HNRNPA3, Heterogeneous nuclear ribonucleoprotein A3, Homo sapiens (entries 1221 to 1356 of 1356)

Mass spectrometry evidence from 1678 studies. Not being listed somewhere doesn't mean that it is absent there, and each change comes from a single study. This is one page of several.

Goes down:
- EBV infection (4 days) vs uninfected, in primary B cells isolated from human peripheral blood and cultured: 1.4x (n=3)
- EBV infection (7 days) vs uninfected, in primary B cells isolated from human peripheral blood and cultured: 1.4x (n=3)
- EBV infection (14 days) vs uninfected, in primary B cells isolated from human peripheral blood and cultured: 1.4x (n=3)
- EBV infection (28 days) vs uninfected, in primary B cells isolated from human peripheral blood and cultured: 1.4x (n=3)
- TWS119 (7 µmol/L) vs DMSO, in chronically stimulated human primary CD8+ T cells expanded in culture: 1.8x (n=3)
- cortical organoids (IDMA medium) vs undifferentiated iPSCs, in 10-week cortical organoids differentiated from human induced pluripotent stem cells vs human induced pluripotent stem cells (UCLiOO017-A-1 line): 1.9x (n=3)
- cortical organoids (BrainPhys medium) vs undifferentiated iPSCs, in 10-week cortical organoids differentiated from human induced pluripotent stem cells vs human induced pluripotent stem cells (UCLiOO017-A-1 line): 2.7x (n=3)
- conversion into adipocyte-like cells vs non-converted fibroblasts, in normal human dermal fibroblasts cultured in vitro: 1.6x (n=6)
- rosiglitazone vs solvent control, in adipocytes differentiated in culture from stromal vascular fraction cells of human subcutaneous adipose tissue: 1.6x (n=7)
- doxycycline-induced EWSR1-FLI1 knockdown vs untreated, in human EW-7 Ewing sarcoma cells with doxycycline-inducible EWSR1-FLI1 shRNA: 1.7x (n=3)
- Alzheimer's disease (Braak 4-6) vs non-demented controls (Braak 0-3), in frontal cortex tissue homogenates from human donors: 1.5x (n=30)
- cerebral amyloid angiopathy vs non-demented controls (Braak 0-3), in frontal cortex tissue homogenates from human donors: 1.8x (n=5)
- gefitinib-resistant HCC827/GR vs parental HCC827, in human HCC827 lung adenocarcinoma cells: 1.7x (n=3)
- LYSET knockout vs wild type, in lysosomes purified from human HEK293T cells: 1.5x (n=3)
- 14 days on 2D polystyrene vs day 0, in CD34-positive hematopoietic stem cells from mobilized peripheral blood of healthy donors, expanded in vitro: 1.6x (n=4)
- 14 days on 3D PDMS scaffolds vs day 0, in CD34-positive hematopoietic stem cells from mobilized peripheral blood of healthy donors, expanded in vitro: 1.6x (n=4)
- day 12 of hepatogenic differentiation vs day 0 undifferentiated, in human induced pluripotent stem cells undergoing hepatogenic differentiation: 1.7x (n=4)
- day 12 of HC3X differentiation vs day 0 undifferentiated, in human induced pluripotent stem cells undergoing hepatogenic differentiation: 1.8x (n=4)
- day 20 of HC3X differentiation vs day 0 undifferentiated, in human induced pluripotent stem cells undergoing hepatogenic differentiation: 2.3x (n=4)
- ionizing radiation-induced senescence vs proliferating cells, in human hTERT RPE-1 retinal pigment epithelial cells: 1.7x (n=4)
- 5 uM alpha-amanitin (24 h) vs DMSO control, in secretome (conditioned medium) of human Huh-7 cells: 1.5x (n=2)
- Ngn2-induced neurons (18 days) vs hiPSCs, in human hiPSC-derived Ngn2-induced neurons vs human hiPSCs: 1.5x (n=2)
- day 2 vs day 0 of neuronal differentiation, in H9 human embryonic stem cells differentiating into induced neurons by NGN2 induction: 1.3x (n=2)
- day 40 neurons vs undifferentiated iPSCs, in human iPSC-derived NGN2-induced glial-free excitatory neurons (igNeurons) differentiated from iPSCs: 1.7x (n=3)
- day 60 vs day 5 of maturation, wild type, in human iPSC-derived cardiomyocytes: 1.6x (n=3)
- chronic BRAF-inhibitor resistant vs parental, both DMSO-treated, in human K029A melanoma cells: 1.5x (n=3)
- MYLIP knockdown vs non-targeting control, in lysosomes isolated by Lyso-IP from human K562 CRISPRi cells (total lysosomal extract): 1.6x (n=3)
- ATP6V1E1 knockdown vs non-targeting control, in lysosomes isolated by Lyso-IP from human K562 CRISPRi cells (total lysosomal extract): 2.8x (n=3)
- imatinib-resistant ImR vs parental K562, both drug-free, in human K562 chronic myeloid leukemia cells and their imatinib-resistant derivative ImR: 1.6x (n=4)
- chromophobe renal cell carcinoma tumour vs adjacent healthy kidney tissue, in adjacent non-tumour kidney tissue from patients with chromophobe renal cell carcinoma: 1.5x (n=10)
- TGF-β1 (72 h) vs untreated, in culture medium of human kidney PDGFRβ+ mesenchymal cells: 1.4x (n=3)
- differentiation day 3 (72 h) vs proliferating myoblasts (day -1), in immortalized human KM155C25 skeletal muscle satellite cells: 1.5x (n=3)
- differentiation day 4 (96 h) vs proliferating myoblasts (day -1), in immortalized human KM155C25 skeletal muscle satellite cells: 1.8x (n=3)
- LNCaP prostate cancer cells vs benign RWPE-1 cells, both in MEM, in human LNCaP prostate cancer cells vs human RWPE-1 benign prostate epithelial cells: 1.6x (n=3)
- CL1-5 cell line vs CL1-0 cell line, in membrane proteins from human lung adenocarcinoma cell lines: 4x (n=3)
- M1 macrophages vs monocytes, in monocyte-derived myeloid cells from healthy human blood donors vs monocytes from healthy human blood donors: 1.5x (n=3)
- M2 macrophages vs monocytes, in monocyte-derived myeloid cells from healthy human blood donors vs monocytes from healthy human blood donors: 1.8x (n=3)
- palbociclib (7 days) vs DMSO, in serum-containing medium, in human MDA-MB-231 breast cancer cells: 2.1x (n=2)
- palbociclib (7 days) vs DMSO, serum-free medium for the last 24 h, in human MDA-MB-231 breast cancer cells: 1.7x (n=3)
- MDA-MB-231 triple-negative breast cancer cells vs non-tumorigenic MCF-10A cells, in human MDA-MB-231 breast cancer cells vs human MCF-10A breast epithelial cells: 1.5x (n=9)
- PC3 prostate cancer cells vs benign RWPE-1 cells, both in MEM, in human PC3 prostate cancer cells vs human RWPE-1 benign prostate epithelial cells: 1.7x (n=3)
- day 18 vs day 0 of neuronal induction, 2D culture, in human ReNcell neural stem cells differentiated into neurons: 1.5x (n=2)
- 6 h recovery vs no recovery after 1.75 mM formaldehyde, wild type, in DNA-cross-linked proteins purified (PxP) from human RPE1 cells: 4.8x (n=3)
- 6 h recovery vs no recovery after 1.75 mM formaldehyde, CSB knockout, in DNA-cross-linked proteins purified (PxP) from human RPE1 cells: 6.2x (n=3)
- 10 µM TCBPS vs DMSO (8 days), in in vitro differentiated human SGBS adipocytes: 1.5x (n=4)
- 2 days after wounding vs 1 day after wounding, in full-thickness skin biopsies from leg wounds of healthy older adults: 1.3x (n=14)
- TNF plus cycloheximide (24 h) vs before treatment, in culture supernatant of human THP-1 cells: 1.6x (n=4)
- DON plus prostratin vs untreated, in human U1 promonocytic cells latently infected with HIV-1: 1.4x (n=3)
- reconditioning with whole blood vs decellularized, in tissue-engineered human veins: 1.4x (n=15)
- aging vs control, in human WI-38 fibroblast cells: 2x

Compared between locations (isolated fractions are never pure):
- primary adipocytes vs stromal vascular fraction, in Homo sapiens: 2.6x lower (n=7)
- anion exchange early peak vs protein extract, in guanidine-HCl extracts of thoracic aortic aneurysm tissue from patients: 2x lower (n=3)
- anion exchange late peak vs protein extract, in guanidine-HCl extracts of thoracic aortic aneurysm tissue from patients: 7.7x lower (n=4)
- nucleus vs cytosol, resting cells, in Homo sapiens CD4+ T cells: 7.1x higher (n=3)
- artery vs adjacent parenchyma, non-demented control, in Homo sapiens: 2.1x higher (n=4)
- isolated cerebral vessels vs bulk cortical tissue, in cortical brain tissue of healthy adult humans: 3.5x higher (n=4)
- nucleus vs cytoplasm in mock-infected cells, in Homo sapiens cultured cells: 83x higher (n=4)
- foreskin fibroblasts vs H9 embryonic stem cells, in Homo sapiens: 1.4x lower (n=3)
- foreskin fibroblasts vs HS980 embryonic stem cells, in Homo sapiens: 1.6x lower (n=3)
- nuclear vs cytoplasmic fraction, mock-infected, in Homo sapiens foreskin fibroblasts: 2.5x higher (n=3)
- plasma membrane vs whole cell lysate, in Homo sapiens HEK293 cells: 130x lower (n=3)
- nuclear fraction vs cytoplasmic fraction, in Homo sapiens HEK293F cells: 33x higher (n=4)
- microsomes vs cell lysate, in human HEK293T cells expressing cleavable epitope-tagged REEP5: 1.6x higher (n=3)
- microsomes vs cell lysate, in human HEK293T cells expressing cleavable epitope-tagged SEC61b: 1.6x higher (n=3)
- HepG2 cells vs PH5CH hepatocytes, in Homo sapiens: 2.4x higher (n=3)
- neurites vs somata, wild-type ZNF804A, in Homo sapiens iPSC-derived cortical neurons: 1.6x lower (n=5)
- 100,000 g pellet vs 10,000 g pellet, in extracellular vesicles from conditioned medium of human Jurkat cells: 1.6x lower (n=3)
- CD44-negative GLAST-negative oligodendrocyte-like cells vs CD44-positive GLAST-positive astrocyte-like cells, in sorted cells of the IDH1-mutant astrocytoma-derived line LGG275 after growth factor withdrawal: 1.7x higher (n=3)
- low-density vs normal-density neutrophils, both from G-CSF-treated donors, in Homo sapiens: 1.6x higher (n=6)
- MoVes vs small EVs, in extracellular vesicles from human MDA-MB-231 breast cancer cells: 2.6x lower (n=3)
- nucleus vs whole cell input, in human neural stem cells: 5.8x higher (n=4)
- nucleus vs cytosol, in human neural stem cells: 5.8x higher (n=4)
- hSYN1::dTomato+ neurons vs SOX2::EGFP+ progenitors at day 40, in Homo sapiens: 1.4x higher (n=3)
- stroma vs tumor epithelium, in Homo sapiens: 2.2x lower (n=15)
- PC3 vs 22RV1 cells, both vehicle controls in full medium, in Homo sapiens: 2.7x higher (n=2)
- tumor cell compartment vs stroma compartment, primary tumor, in Homo sapiens: 2.2x higher (n=12)
- small extracellular vesicles vs cell lysate, in human SW480 colorectal cancer cells: 61x lower (n=3)
- large extracellular vesicles vs cell lysate, in human SW480 colorectal cancer cells: 34x lower (n=3)
- small membrane-bound remnants vs cell lysate, in human SW480 colorectal cancer cells: 11x lower (n=3)
- small extracellular vesicles vs cell lysate, in human SW620 colorectal cancer cells: 77x lower (n=3)
- large extracellular vesicles vs cell lysate, in human SW620 colorectal cancer cells: 18x lower (n=3)
- extracellular vesicles vs whole cell lysate, in Homo sapiens trophectoderm stem cells: 5.9x lower (n=6)
- whole adipose tissue vs stromal vascular fraction, in Homo sapiens: 1.7x lower (n=7)

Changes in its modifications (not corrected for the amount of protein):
- K151 ubiquitination (diGly remnant on lysine) (P51991): CCNF knockout vs wild type, in human SH-SY5Y cells: 2x higher (n=4)
- K4 acetylation (P51991): MS-275 (3 µM, 24 h) vs untreated, in human HAP1 cells: 1.4x higher (n=3)
- S112 phosphorylation (P51991): 18 nM carfilzomib (24 h) vs DMSO, in human MM.1S multiple myeloma cells: 55x higher (n=3)
- S112 phosphorylation (P51991): USP7 inhibitor (2 h) vs untreated, in human retinal pigment epithelial cells: 2.2x higher (n=3)
- S112 phosphorylation (P51991): USP7 inhibitor (4 h) vs untreated, in human retinal pigment epithelial cells: 5.9x higher (n=2)
- S116 phosphorylation (P51991): activation for 6 h vs unstimulated, in human Jurkat T cells: 4.4x lower (n=3)
- S116 phosphorylation (P51991): activation for 18 h vs unstimulated, in human Jurkat T cells: 1.9x lower (n=3)
- S116 phosphorylation (P51991): overnight delay vs direct processing, both snap-frozen, in mononuclear cells from acute myeloid leukemia patient blood, snap-frozen: 2.5x higher (n=2)
- S116 phosphorylation (P51991): cisplatin for 24 h vs untreated, V5-CT45 cells, in human OVCAR5 ovarian cancer cells: 2.3x lower (n=4)
- S116 phosphorylation (P51991): USP7 inhibitor (2 h) vs untreated, in human retinal pigment epithelial cells: 1.6x higher (n=3)
- S116 phosphorylation (P51991): USP7 inhibitor (4 h) vs untreated, in human retinal pigment epithelial cells: 2.5x higher (n=2)
- S116 phosphorylation (P51991): okadaic acid vs untreated, in human retinal pigment epithelial cells: 2.9x higher (n=3)
- S116 phosphorylation (P51991): LB-100 (4 µM, 12 h) vs untreated, in human SW-480 colorectal adenocarcinoma cells: 2.2x higher (n=4)
- S14 phosphorylation (P51991): hypoxia and glucose deprivation vs normoxia and glucose-replete, in human 5637 bladder cancer cells: 2.6x lower (n=3)
- S14 phosphorylation (P51991): Salmonella infection (30 min) vs uninfected, in human HCT116 cells: 2.2x lower (n=3)
- S14 phosphorylation (P51991): Salmonella infection (2 h) vs uninfected, in human HCT116 cells: 4.4x lower (n=3)
- S14 phosphorylation (P51991): Salmonella infection for 2 h vs 30 min, in human HCT116 cells: 1.9x lower (n=3)
- S14 phosphorylation (P51991): activation for 15 min vs unstimulated, in human Jurkat T cells: 2.4x higher (n=3)
- S14 phosphorylation (P51991): activation for 6 h vs unstimulated, in human Jurkat T cells: 3.4x higher (n=3)
- S14 phosphorylation (P51991): activation for 18 h vs unstimulated, in human Jurkat T cells: 3.5x higher (n=3)
- S14 phosphorylation (P51991): copanlisib (24 h) vs vehicle control (24 h), in human pancreatic ductal adenocarcinoma cells: 2.2x lower (n=3)
- S14 phosphorylation (P51991): copanlisib plus subasumstat (24 h) vs vehicle control (24 h), in human pancreatic ductal adenocarcinoma cells: 2.3x lower (n=3)
- S14 phosphorylation (P51991): DYRK1A(WT)-SFB overexpression vs parental, in human RPE-1 retinal pigment epithelial cells: 2.3x lower (n=4)
- S14 phosphorylation (P51991): kinase-dead DYRK1A(K188R)-SFB vs wild-type DYRK1A-SFB overexpression, in human RPE-1 retinal pigment epithelial cells: 2.2x higher (n=4)
- S14 phosphorylation (P51991): 4 days vs 0 min of differentiation, in human pluripotent stem cells differentiating into cerebral organoids: 1.3x lower (n=4)
- S14 phosphorylation (P51991): 8 days vs 0 min of differentiation, in human pluripotent stem cells differentiating into cerebral organoids: 1.4x lower (n=4)
- S14 phosphorylation (P51991): LB-100 (4 µM, 12 h) vs untreated, in human SW-480 colorectal adenocarcinoma cells: 2.9x higher (n=4)
- S163 phosphorylation (P51991): 10% serum (10 min) vs untreated, in human ML-1 cells: 2.6x higher (n=4)
- S350 phosphorylation (P51991): MRTX1257 (24 h) vs DMSO, in human MIA PaCa-2 pancreatic cancer cells: 1.9x higher (n=4)
- S350 phosphorylation (P51991): vvDD-IL2 vaccinia virus infection vs mock, in human PANC-1 pancreatic carcinoma cells: 2.6x higher (n=4)
- S350 phosphorylation (P51991): USP7 inhibitor (2 h) vs untreated, in human retinal pigment epithelial cells: 1.8x higher (n=3)
- S350 phosphorylation (P51991): USP7 inhibitor (4 h) vs untreated, in human retinal pigment epithelial cells: 2.8x higher (n=2)
- S350 phosphorylation (P51991): okadaic acid vs untreated, in human retinal pigment epithelial cells: 3.2x higher (n=3)
- S355 phosphorylation (P51991): vvDD-IL2 vaccinia virus infection vs mock, in human PANC-1 pancreatic carcinoma cells: 2.6x higher (n=4)
- S356 phosphorylation (P51991): vvDD-IL2 vaccinia virus infection vs mock, in human PANC-1 pancreatic carcinoma cells: 1.4x higher (n=4)
- S358 phosphorylation (P51991): cisplatin for 24 h vs untreated, V5-CT45 cells, in human OVCAR5 ovarian cancer cells: 1.6x higher (n=4)
- S358 phosphorylation (P51991): USP7 inhibitor (2 h) vs untreated, in human retinal pigment epithelial cells: 1.3x lower (n=3)
- S358 phosphorylation (P51991): USP7 inhibitor (4 h) vs untreated, in human retinal pigment epithelial cells: 1.6x lower (n=2)
- S358 phosphorylation (P51991): DYRK1B-SFB overexpression (doxycycline, 36 h) vs DYRK1B control line, in human RPE1 epithelial cells: 1.5x higher (n=2)
- S358 phosphorylation (P51991): kinase-dead DYRK1A(K188R)-SFB vs wild-type DYRK1A-SFB overexpression, in human RPE-1 retinal pigment epithelial cells: 1.4x lower (n=4)
- S358 phosphorylation (P51991): differentiated adipocytes (solvent) vs preadipocytes, in differentiated human SGBS adipocytes at day 12 vs human SGBS preadipocytes: 5.1x lower (n=4)
- S366 phosphorylation (P51991): vvDD-IL2 vaccinia virus infection vs mock, in human PANC-1 pancreatic carcinoma cells: 1.7x higher (n=4)
- S370 phosphorylation (P51991): 10% serum (10 min) vs untreated, in human cardiac myocytes (HCM) in culture: 9.5x higher (n=4)
- S370 phosphorylation (P51991): vvDD-IL2 vaccinia virus infection vs mock, in human PANC-1 pancreatic carcinoma cells: 2.8x higher (n=4)
- S370 phosphorylation (P51991): additional 10% serum (10 min) vs untreated, in human SU-DHL-4 cells: 240x higher (n=4)
- S375 phosphorylation (P51991): DYRK1A(WT)-SFB overexpression vs parental, in human RPE-1 retinal pigment epithelial cells: 1.9x lower (n=4)
- S375 phosphorylation (P51991): kinase-dead DYRK1A(K188R)-SFB vs wild-type DYRK1A-SFB overexpression, in human RPE-1 retinal pigment epithelial cells: 1.6x higher (n=4)
- S43 phosphorylation (P51991): USP7 inhibitor (2 h) vs untreated, in human retinal pigment epithelial cells: 2.8x higher (n=3)
- S43 phosphorylation (P51991): USP7 inhibitor (4 h) vs untreated, in human retinal pigment epithelial cells: 2.6x higher (n=2)
- T60 phosphorylation (P51991): 30 min anti-IgM stimulation vs unstimulated, both with DMSO solvent, in human BL-2 Burkitt lymphoma cells: 1.4x higher (n=2)
- Y360 phosphorylation (P51991): DYRK1B-SFB overexpression (doxycycline, 36 h) vs DYRK1B control line, in human RPE1 epithelial cells: 1.7x higher (n=2)
- Y373 phosphotyrosine (P51991): pirtobrutinib vs DMSO in wild-type BTK cells, in human TMD8 lymphoma cells expressing BTK: 2.2x lower (n=2)
- Y373 phosphotyrosine (P51991): pirtobrutinib vs DMSO in BTK L528W cells, in human TMD8 lymphoma cells expressing BTK: 2.4x lower (n=3)